## RAP1B (Ras-related protein Rap-1b) in Macaca fascicularis [Q4R9D4]

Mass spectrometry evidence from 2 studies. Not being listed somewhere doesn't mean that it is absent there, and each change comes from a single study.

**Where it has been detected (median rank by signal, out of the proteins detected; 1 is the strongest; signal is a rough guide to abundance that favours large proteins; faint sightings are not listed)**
spinal cord | no. 340 of 5200 (1 study)
cerebral cortex | no. 630 of 5300 (1 study)

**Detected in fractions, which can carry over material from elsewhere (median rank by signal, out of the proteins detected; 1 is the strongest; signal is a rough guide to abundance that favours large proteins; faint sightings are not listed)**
cerebral cortex, synaptosomes | no. 2400 of 7900 (1 study)